**SAUSA300_1685 (UPF0478 protein SAUSA300_1685), Staphylococcus aureus [Q2FFZ9]**

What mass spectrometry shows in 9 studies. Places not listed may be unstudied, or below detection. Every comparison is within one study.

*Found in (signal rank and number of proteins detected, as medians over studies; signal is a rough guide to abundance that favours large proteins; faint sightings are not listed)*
• cultured cells; #52 of 1400 (7 studies, 3 to 140)

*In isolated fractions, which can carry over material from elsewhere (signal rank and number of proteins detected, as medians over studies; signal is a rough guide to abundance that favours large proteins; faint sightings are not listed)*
• cultured cells, cell surface; #17 of 560 (1 study)
• cultured cells, culture medium; #120 of 950 (2 studies, 100 to 140)

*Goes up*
• growth on bovine serum vs growth on BHI — Staphylococcus aureus JE2 (MRSA) cultures grown on agar — 3.5x (n=5)
• growth in milk vs growth on BHI — Staphylococcus aureus JE2 (MRSA) cultures grown on agar — 2.6x (n=5)

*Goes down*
• 6 µM L15 (5 h) vs DMSO — Staphylococcus aureus USA300 Lac (JE2) cells — 3x (n=4)